# Gallus gallus XP_046756950.1 – eukaryotic translation initiation factor 3 subunit B

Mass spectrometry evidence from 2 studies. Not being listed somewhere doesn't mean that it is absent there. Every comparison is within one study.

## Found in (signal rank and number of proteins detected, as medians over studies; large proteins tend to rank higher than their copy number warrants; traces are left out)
• DF-1 cells | rank 170 of 2800 (1 study)
• DF-1 cells (Gallus gallus with Infectious bursal disease virus) | rank 200 of 2900 (1 study)
• egg tooth | rank 170 of 1400 (1 study)
• upper beak epithelium | rank 180 of 1500 (1 study)